**Proteins co-purifying with FLAG-tagged NBS1 from human MDA-MB-231 breast cancer cells**

FLAG-tagged NBS1 (nibrin, encoded by NBN) was affinity-purified from MDA-MB-231 breast cancer cells and compared with control anti-FLAG pull-downs. NBS1 joins MRE11 and RAD50 to form the MRN complex, which senses DNA double-strand breaks and activates the ATM kinase.

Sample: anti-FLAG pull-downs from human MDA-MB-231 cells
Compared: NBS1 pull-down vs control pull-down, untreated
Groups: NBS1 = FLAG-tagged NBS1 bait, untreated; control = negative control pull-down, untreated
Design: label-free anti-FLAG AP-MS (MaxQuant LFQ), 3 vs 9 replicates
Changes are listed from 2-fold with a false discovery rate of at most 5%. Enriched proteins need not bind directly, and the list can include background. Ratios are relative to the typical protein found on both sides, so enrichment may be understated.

Of 499 proteins tested, 3 were enriched.

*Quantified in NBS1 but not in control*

| gene name | description | replicates detected |
| --- | --- | --- |
| RAD50 | DNA repair protein RAD50 | 3/3 |
| MRE11 | Double-strand break repair protein MRE11 | 3/3 |
| NBN | Nibrin | 3/3 |

MRE11 and RAD50 were found only with the bait, completing the MRN complex.